Title: Protein content of undepleted blood plasma from patients with a rare genetic skin disease, measured by diaPASEF with nanoElute chromatography [1-236 of 473]

EDTA plasma from patients with a rare inherited dermatological disease was digested without depleting abundant proteins. It was analysed by nanoflow chromatography and data-independent acquisition with ion mobility separation.

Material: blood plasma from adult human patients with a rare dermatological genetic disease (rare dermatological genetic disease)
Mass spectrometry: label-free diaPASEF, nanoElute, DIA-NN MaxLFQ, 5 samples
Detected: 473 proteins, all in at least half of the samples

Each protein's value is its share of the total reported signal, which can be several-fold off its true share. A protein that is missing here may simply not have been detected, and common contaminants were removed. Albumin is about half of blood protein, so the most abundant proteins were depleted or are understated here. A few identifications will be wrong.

Haptoglobin (HP): 3.1%; Immunoglobulin heavy constant gamma 3 (IGHG3): 2.8%; Immunoglobulin kappa variable 3-20 (IGKV3-20): 2.7%; Immunoglobulin heavy constant alpha 1 (IGHA1): 2.5%; Albumin (ALB): 2.5%; Fibrinogen alpha chain (FGA): 2.5%; Apolipoprotein A-I (APOA1): 2.5%; Fibrinogen beta chain (FGB): 2.3%; Alpha-1-antichymotrypsin (SERPINA3): 2.2%; Alpha-1-antitrypsin (SERPINA1): 2%; Alpha-1-acid glycoprotein 1 (ORM1): 1.9%; Serotransferrin (TF): 1.8%; Hemopexin (HPX): 1.8%; Alpha-1-acid glycoprotein 2 (ORM2): 1.7%; Fibrinogen gamma chain (FGG): 1.7%; Alpha-2-macroglobulin (A2M): 1.6%.
Immunoglobulin heavy constant gamma 4 (IGHG4): 1.6%; Complement C4-B (C4B): 1.6%; Vitamin D-binding protein (GC): 1.5%; Complement C3 (C3): 1.5%; Immunoglobulin heavy constant gamma 1 (IGHG1): 1.4%; Immunoglobulin lambda variable 1-51 (IGLV1-51): 1.3%; Immunoglobulin lambda constant 3 (IGLC3): 1.3%; Apolipoprotein A-IV (APOA4): 1.3%; Vitronectin (VTN): 1.3%; Kininogen-1 (KNG1): 1.2%; Immunoglobulin lambda-like polypeptide 1 (IGLL1): 1%; Immunoglobulin heavy constant mu (IGHM): 1%; C4b-binding protein alpha chain (C4BPA): 1%; Plasminogen (PLG): 0.91%; Ceruloplasmin (CP): 0.88%; Immunoglobulin kappa variable 4-1 (IGKV4-1): 0.88%.
Complement factor H (CFH): 0.84%; Leucine-rich alpha-2-glycoprotein (LRG1): 0.8%; Immunoglobulin heavy variable 3-7 (IGHV3-7): 0.8%; Immunoglobulin kappa variable 3D-11 (IGKV3D-11/IGKV3-11): 0.78%; Complement factor B (CFB): 0.78%; Serum amyloid A-4 protein (SAA4): 0.75%; Immunoglobulin kappa constant (IGKC): 0.75%; Inter-alpha-trypsin inhibitor heavy chain H4 (ITIH4): 0.71%; Apolipoprotein B-100 (APOB): 0.71%; Immunoglobulin heavy variable 1-69 (IGHV1-69): 0.67%; Zinc-alpha-2-glycoprotein (AZGP1): 0.66%; Antithrombin-III (SERPINC1): 0.64%; Immunoglobulin gamma-1 heavy chain (P0DOX5): 0.64%; Plasma protease C1 inhibitor (SERPING1): 0.64%; Immunoglobulin lambda variable 2-8 (IGLV2-8): 0.63%; Immunoglobulin heavy variable 4-34 (IGHV4-34): 0.62%.
Protein AMBP (AMBP): 0.59%; Complement component C9 (C9): 0.59%; Immunoglobulin heavy variable 3-30 (IGHV3-30/IGHV3-30-5): 0.59%; Inter-alpha-trypsin inhibitor heavy chain H2 (ITIH2): 0.58%; Immunoglobulin kappa variable 2D-29 (IGKV2D-29): 0.58%; Prothrombin (F2): 0.56%; Immunoglobulin heavy variable 5-51 (IGHV5-51): 0.5%; Complement C1s subcomponent (C1S): 0.48%; Beta-2-glycoprotein 1 (APOH): 0.48%; Immunoglobulin lambda-like polypeptide 5 (IGLL5): 0.48%; Alpha-2-HS-glycoprotein (AHSG): 0.47%; Complement C5 (C5): 0.46%; Serum amyloid P-component (APCS): 0.46%; Heparin cofactor 2 (SERPIND1): 0.44%; Apolipoprotein L1 (APOL1): 0.39%; Apolipoprotein A-II (APOA2): 0.39%.
Alpha-2-antiplasmin (SERPINF2): 0.37%; Apolipoprotein E (APOE): 0.37%; CD5 antigen-like (CD5L): 0.35%; Complement C1q subcomponent subunit C (C1QC): 0.34%; Immunoglobulin heavy variable 3-49 (IGHV3-49): 0.33%; Afamin (AFM): 0.32%; Clusterin (CLU): 0.32%; Alpha-1B-glycoprotein (A1BG): 0.32%; Immunoglobulin kappa variable 3D-15 (IGKV3D-15): 0.31%; Vitamin K-dependent protein S (PROS1): 0.3%; Apolipoprotein C-III (APOC3): 0.29%; Gelsolin (GSN): 0.29%; Haptoglobin-related protein (HPR): 0.28%; Serum amyloid A-1 protein (SAA1): 0.28%; Immunoglobulin J chain (JCHAIN): 0.28%; Complement component C8 beta chain (C8B): 0.28%.
Serum paraoxonase/arylesterase 1 (PON1): 0.27%; Actin, cytoplasmic 1 (ACTB/ACTG1): 0.27%; Immunoglobulin lambda variable 7-46 (IGLV7-46): 0.26%; Neutrophil defensin 1 (DEFA1/DEFA3): 0.26%, found in 4 of 5; Serum amyloid A-2 protein (SAA2): 0.26%; Immunoglobulin lambda variable 3-10 (IGLV3-10): 0.25%; Inter-alpha-trypsin inhibitor heavy chain H1 (ITIH1): 0.24%; Complement factor I (CFI): 0.24%; C-reactive protein (CRP): 0.24%; Apolipoprotein D (APOD): 0.24%; Immunoglobulin lambda variable 3-9 (IGLV3-9): 0.24%; Complement C1q subcomponent subunit A (C1QA): 0.23%; Corticosteroid-binding globulin (SERPINA6): 0.23%; Immunoglobulin alpha-2 heavy chain (P0DOX2): 0.23%; Immunoglobulin heavy variable 3-72 (IGHV3-72): 0.22%; Fibronectin (FN1): 0.22%.
Transthyretin (TTR): 0.22%; Histidine-rich glycoprotein (HRG): 0.22%; Complement component C8 alpha chain (C8A): 0.22%; Apolipoprotein C-I (APOC1): 0.21%; Immunoglobulin delta heavy chain (P0DOX3): 0.2%; Complement C1q subcomponent subunit B (C1QB): 0.2%; Angiotensinogen (AGT): 0.2%; Probable non-functional immunoglobulin kappa variable 3-7 (IGKV3-7): 0.19%, found in 4 of 5; Immunoglobulin heavy constant alpha 2 (IGHA2): 0.19%; Immunoglobulin lambda variable 8-61 (IGLV8-61): 0.19%; Complement component C7 (C7): 0.19%; Immunoglobulin heavy variable 1-45 (IGHV1-45): 0.19%; Immunoglobulin kappa variable 1-17 (IGKV1-17): 0.18%; Complement C1r subcomponent (C1R): 0.18%; Retinol-binding protein 4 (RBP4): 0.18%; Complement C2 (C2): 0.18%.
Immunoglobulin heavy variable 3-13 (IGHV3-13): 0.18%; Complement component C6 (C6): 0.17%; Adiponectin (ADIPOQ): 0.17%; Carboxypeptidase B2 (CPB2): 0.17%; Pigment epithelium-derived factor (SERPINF1): 0.17%; Immunoglobulin lambda variable 1-47 (IGLV1-47): 0.16%; Immunoglobulin lambda variable 9-49 (IGLV9-49): 0.16%; Complement factor H-related protein 2 (CFHR2): 0.16%; Immunoglobulin lambda variable 3-21 (IGLV3-21): 0.16%; Immunoglobulin heavy variable 1-2 (IGHV1-2): 0.16%; Tenascin-X (TNXB): 0.15%; Plasma kallikrein (KLKB1): 0.15%; Immunoglobulin lambda variable 4-69 (IGLV4-69): 0.15%, found in 4 of 5; Complement component C8 gamma chain (C8G): 0.15%; Carboxypeptidase N subunit 2 (CPN2): 0.15%; Immunoglobulin kappa variable 1-5 (IGKV1-5): 0.15%.
Immunoglobulin kappa variable 1-27 (IGKV1-27): 0.15%; Thyroxine-binding globulin (SERPINA7): 0.14%; Immunoglobulin lambda constant 7 (IGLC7): 0.14%; Properdin (CFP): 0.14%; Immunoglobulin heavy constant gamma 2 (IGHG2): 0.14%; Coagulation factor XII (F12): 0.13%; Immunoglobulin kappa variable 2-28 (IGKV2-28/IGKV2D-28): 0.13%; Apolipoprotein(a) (LPA): 0.13%, found in 4 of 5; Ficolin-3 (FCN3): 0.13%; Apolipoprotein C-II (APOC2): 0.13%; Inter-alpha-trypsin inhibitor heavy chain H3 (ITIH3): 0.13%; Complement C1r subcomponent-like protein (C1RL): 0.12%; Lumican (LUM): 0.12%; Probable non-functional immunoglobulin heavy variable 3-35 (IGHV3-35): 0.12%; Serum paraoxonase/lactonase 3 (PON3): 0.11%; Kallistatin (SERPINA4): 0.11%.
Immunoglobulin heavy variable 3-9 (IGHV3-9/IGHV3-43D): 0.11%; N-acetylmuramoyl-L-alanine amidase (PGLYRP2): 0.11%; Complement factor H-related protein 5 (CFHR5): 0.1%; Coagulation factor X (F10): 0.1%; Monocyte differentiation antigen CD14 (CD14): 0.1%; Immunoglobulin lambda variable 3-19 (IGLV3-19): 0.096%; Immunoglobulin heavy variable 3-15 (IGHV3-15): 0.095%; Immunoglobulin lambda variable 2-18 (IGLV2-18): 0.094%, found in 4 of 5; Lactotransferrin (LTF): 0.093%; Platelet factor 4 (PF4): 0.091%; Immunoglobulin lambda variable 3-25 (IGLV3-25): 0.091%; Immunoglobulin lambda variable 5-45 (IGLV5-45): 0.088%; Coagulation factor IX (F9): 0.087%; C4b-binding protein beta chain (C4BPB): 0.087%; Probable non-functional immunoglobulin kappa variable 2D-24 (IGKV2D-24/IGKV2-24): 0.086%; Pregnancy zone protein (PZP): 0.086%.
Probable non-functional immunoglobulin heavy variable 3-38 (IGHV3-38): 0.086%; Apolipoprotein M (APOM): 0.083%; Phosphatidylcholine-sterol acyltransferase (LCAT): 0.082%; Immunoglobulin kappa variable 1-39 (IGKV1-39/IGKV1D-39): 0.08%; Selenoprotein P (SELENOP): 0.075%; Immunoglobulin heavy variable 3-64D (IGHV3-64D): 0.073%; Insulin-like growth factor-binding protein complex acid labile subunit (IGFALS): 0.073%; Factor VII-activating protease (HABP2): 0.073%; Immunoglobulin heavy variable 4-28 (IGHV4-28): 0.072%; Galectin-3-binding protein (LGALS3BP): 0.071%; Tetranectin (CLEC3B): 0.07%; Immunoglobulin kappa variable 1-8 (IGKV1-8): 0.068%; Phospholipid transfer protein (PLTP): 0.068%; Attractin (ATRN): 0.068%; Lipopolysaccharide-binding protein (LBP): 0.062%; Complement factor H-related protein 1 (CFHR1): 0.062%.
Extracellular matrix protein 1 (ECM1): 0.061%; Immunoglobulin kappa variable 6-21 (IGKV6-21): 0.061%; Mannose-binding protein C (MBL2): 0.06%; Immunoglobulin lambda variable 5-39 (IGLV5-39): 0.06%, found in 4 of 5; Proteoglycan 4 (PRG4): 0.06%; Glutathione peroxidase 3 (GPX3): 0.059%; Hemoglobin subunit delta (HBD): 0.059%; Platelet basic protein (PPBP): 0.057%; Collagen alpha-3(VI) chain (COL6A3): 0.056%; Immunoglobulin lambda variable 6-57 (IGLV6-57): 0.054%; Transforming growth factor-beta-induced protein ig-h3 (TGFBI): 0.053%; Biotinidase (BTD): 0.052%; Beta-2-microglobulin (B2M): 0.052%; Immunoglobulin lambda variable 1-40 (IGLV1-40): 0.051%; Sex hormone-binding globulin (SHBG): 0.05%; Hepatocyte growth factor-like protein (MST1): 0.049%.
Carboxypeptidase N catalytic chain (CPN1): 0.049%; Hepatocyte growth factor activator serine protease (HGFAC): 0.047%; Lysozyme C (LYZ): 0.044%; Profilin-1 (PFN1): 0.043%; Immunoglobulin lambda variable 3-1 (IGLV3-1): 0.043%; Thrombospondin-1 (THBS1): 0.042%; Protein S100-A8 (S100A8): 0.042%; Fibulin-1 (FBLN1): 0.041%; Insulin-like growth factor-binding protein 3 (IGFBP3): 0.039%; Coagulation factor V (F5): 0.039%; Immunoglobulin lambda variable 3-27 (IGLV3-27): 0.038%; Protein S100-A9 (S100A9): 0.038%; Immunoglobulin heavy variable 3-43 (IGHV3-43): 0.037%, found in 4 of 5; Coagulation factor XI (F11): 0.036%; Apolipoprotein F (APOF): 0.036%; Protein Z-dependent protease inhibitor (SERPINA10): 0.035%.
Sulfhydryl oxidase 1 (QSOX1): 0.035%; Immunoglobulin kappa variable 1D-33 (IGKV1D-33/IGKV1-33): 0.035%; Ras-related protein Rap-1b (RAP1B): 0.034%; Transgelin-2 (TAGLN2): 0.034%; Polymeric immunoglobulin receptor (PIGR): 0.034%; Mannan-binding lectin serine protease 1 (MASP1): 0.032%; Immunoglobulin heavy variable 3-73 (IGHV3-73): 0.031%; Immunoglobulin lambda variable 4-60 (IGLV4-60): 0.031%, found in 3 of 5; Immunoglobulin heavy variable 4-4 (IGHV4-4): 0.031%; L-selectin (SELL): 0.031%; Neutrophil elastase (ELANE): 0.031%, found in 4 of 5; Cholesteryl ester transfer protein (CETP): 0.03%; von Willebrand factor (VWF): 0.03%; Apolipoprotein C-IV (APOC4): 0.029%; Coagulation factor XIII B chain (F13B): 0.029%; Immunoglobulin kappa variable 1-16 (IGKV1-16): 0.029%.
Platelet glycoprotein Ib alpha chain (GP1BA): 0.026%; EGF-containing fibulin-like extracellular matrix protein 1 (EFEMP1): 0.026%; Heat shock 70 kDa protein 6 (HSPA6): 0.025%; Cystatin-C (CST3): 0.025%; Plasma serine protease inhibitor (SERPINA5): 0.024%; L-lactate dehydrogenase B chain (LDHB): 0.024%; Vitamin K-dependent protein Z (PROZ): 0.023%; Glyceraldehyde-3-phosphate dehydrogenase (GAPDH): 0.023%; Phosphatidylinositol-glycan-specific phospholipase D (GPLD1): 0.023%; Cathelicidin antimicrobial peptide (CAMP): 0.023%; Cholinesterase (BCHE): 0.022%; Polyubiquitin-B (UBB/UBC/RPS27A/…): 0.022%.

Haptoglobin tops the list, ahead of albumin. Alpha-1-antichymotrypsin and the alpha-1-acid glycoproteins are also prominent; these are acute-phase proteins made by the liver during inflammation. Immunoglobulin chains, including IgA1 and IgG4, make up much of the upper list.